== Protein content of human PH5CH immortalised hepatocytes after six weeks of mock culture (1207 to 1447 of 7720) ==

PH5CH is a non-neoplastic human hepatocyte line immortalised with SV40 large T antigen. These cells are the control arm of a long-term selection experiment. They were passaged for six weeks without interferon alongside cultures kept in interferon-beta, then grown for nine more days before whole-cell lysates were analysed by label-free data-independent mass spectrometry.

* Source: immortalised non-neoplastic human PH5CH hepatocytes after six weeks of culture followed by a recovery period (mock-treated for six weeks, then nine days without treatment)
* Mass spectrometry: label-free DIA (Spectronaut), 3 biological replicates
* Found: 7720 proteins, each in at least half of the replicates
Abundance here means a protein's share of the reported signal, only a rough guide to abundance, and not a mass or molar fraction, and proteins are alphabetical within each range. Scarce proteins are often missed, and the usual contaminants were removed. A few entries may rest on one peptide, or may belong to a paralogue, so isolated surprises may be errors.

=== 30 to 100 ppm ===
* ABCB4
* ACAT2
* ACSL3
* ACSL4
* ACTA1
* ACTL6A
* ADAR
* ALCAM
* ALDH9A1
* AP1G1
* AP2S1
* APOE
* ARF5
* ARHGAP1
* ARHGAP18
* ARL2
* ARL8A
* ARPC1A
* ARPC2
* ASPH
* ATG3
* ATP1B1
* ATP5MF
* ATXN10
* BAG3
* BANF1
* BCCIP
* BDH1
* BOP1
* BRD4
* CAP2
* CAPN2
* CARS1
* CAST
* CC2D1A
* CCDC50
* CCN2
* CD2BP2
* CDKN2A
* CEPT1
* CFL2
* CHD4
* CLPTM1
* CLPX
* CNOT1
* CNP
* CNPY2
* COMTD1
* COPB1
* COPS3
* CPPED1
* CPSF3
* CSK
* CSNK1A1
* CTNND1
* CYB5R1
* DBI
* DCTN3
* DDAH1
* DDX23
* DDX59
* DHX30
* DIS3
* DKC1
* DNAJC3
* DPP3
* DYNLL1
* DZIP1
* ECI1
* ECPAS
* EIF1AX
* EIF2AK2
* ELAC2
* EMC2
* EMG1
* EML4
* EPB41L2
* ERGIC1
* ERLIN2
* ESD
* EXOSC9
* FAM98B
* FHL1
* FKBP8
* FKBP9
* G3BP2
* GATD1
* GEM
* GMFB
* GPD2
* GSPT1
* H1-1
* H2AC21
* HCCS
* HDGFL2
* HEATR1
* HEBP1
* HECTD1
* HGS
* HP1BP3
* HPCAL1
* HRAS
* IARS2
* ILKAP
* KIF2A
* KIF2C
* KLC4
* KPNA6
* LAMB1
* LBR
* LIG1
* MAP2K1
* MAP7D1
* MOB1B
* MRE11
* MRPL17
* MRPL23
* MRPL45
* MRPS15
* MRPS16
* MRPS17
* MRPS18B
* MRPS27
* MRTO4
* MTHFD1L
* NAA50
* NAGK
* NCBP2
* NCOA5
* NCSTN
* NDUFS1
* NENF
* NHP2
* NKTR
* NLN
* NNT
* NUFIP2
* NUP107
* NUP35
* NUP88
* OGDH
* OGFR
* OSBPL1A
* PACSIN2
* PAK1
* PAWR
* PCNP
* PDCD10
* PDCD11
* PDLIM5
* PEA15
* PITPNB
* PLD3
* PLP2
* PMPCB
* POLR1C
* POLR2B
* PPAT
* PPIL1
* PPP1CC
* PPP3CA
* PPP4R1
* PRKAA1
* PRKACA
* PRPS2
* PSMD4
* PSME2
* PSPC1
* PTGES3
* PTK2
* PURA
* QNG1
* RAB10
* RAB18
* RAB3GAP2
* RAB43
* RAB5A
* RBBP7
* RBM12
* RBM22
* RBM8A
* RCN1
* RELA
* RNMT
* RPA1
* RRS1
* RYR3
* SAMM50
* SART3
* SCARB2
* SCO1
* SDCBP
* SEC11A
* SEC16A
* SEC16B
* SFXN1
* SLC25A4
* SLC25A6
* SLC35B2
* SMAD1
* SMAD2
* SMC3
* SNRPGP15/SNRPG
* SP100
* SRP14
* STAT1
* STIM1
* SULT1A1
* SYNJ1
* TARDBP
* TBXT
* TFB2M
* THEM6
* TIMM9
* TJP2
* TMCO1
* TMEM123
* TMEM97
* TPP2
* TPX2
* TRIM25
* TTLL12
* TUBA4A
* TXLNA
* TYMP
* UAP1
* UBA6
* UBLCP1
* UCHL1
* UCHL5
* UGGT1
* UGGT2
* UMPS
* UNC45A
* UQCRC2
* UQCRFS1
* USP9X
* UTP14A
* VPS29
* YBX3
* ZNF326